**At5g11900 (Translation machinery-associated protein 22) in Arabidopsis thaliana**

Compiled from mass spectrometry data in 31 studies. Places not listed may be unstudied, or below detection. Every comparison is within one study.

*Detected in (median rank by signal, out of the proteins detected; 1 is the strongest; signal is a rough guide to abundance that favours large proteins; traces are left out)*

  cell suspension culture; #1000 of 4800 (1 study)
  root; #1500 of 7600 (3 studies, 1300 to 2100)
  whole plant; #1800 of 5600 (4 studies, 1100 to 2700)
  shoot; #2300 of 6100 (2 studies, 1400 to 3300)
  dry seed; #1600 of 2800 (1 study)
  mature pollen; #2000 of 3700 (1 study)
  leaf; #2100 of 3600 (2 studies, 1700 to 2500)
  seedling; #2600 of 5600 (8 studies, middle half 2200 to 3300)
  seed; #3100 of 7800 (1 study)
  leaf epidermis (Arabidopsis thaliana with Fusarium graminearum); #2200 of 3600 (1 study)
  cultured cells; #2400 of 3500 (3 studies, 440 to 3100)
  rosette; #2600 of 3800 (3 studies, 1400 to 3000)

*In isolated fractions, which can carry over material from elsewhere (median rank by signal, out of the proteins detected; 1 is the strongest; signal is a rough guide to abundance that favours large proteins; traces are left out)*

  cell suspension culture, soluble fraction; #740 of 6000 (1 study)
  seed, monosomes; #1300 of 5900 (1 study)

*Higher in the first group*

  seeds of Arabidopsis thaliana accession Cvi-0 vs seeds of Arabidopsis thaliana accession Col-0 | Cvi-0 vs Col-0, imbibed seeds, polysomal fraction | 2.2x (n=3)

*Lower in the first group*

  3-day-old Arabidopsis thaliana seedlings | bpg2 mutant with heterozygous uS10c deletion vs wild type | 2.7x (n=3)
  Arabidopsis thaliana Col-0 plants | carbon starvation vs control with carbon | 3.9x (n=4)
  Arabidopsis thaliana plants | carbon starvation vs control with carbon, in atg5 knockout | 3x (n=4)
  Arabidopsis thaliana plants | carbon starvation vs control with carbon, in atg7 knockout | 1.7x (n=4)
  Arabidopsis thaliana plants | nitrogen starvation vs control with nitrogen, in atg7 knockout | 2x (n=4); this study has 2 more such comparisons

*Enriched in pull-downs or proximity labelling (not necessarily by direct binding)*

  streptavidin bead pull-downs of nucleoplasmic extracts from aerial parts of 14-day-old Arabidopsis thaliana Col-0 plants | pri-miR159a stem-loop RNA pull-down vs empty beads | 2.2x (n=4)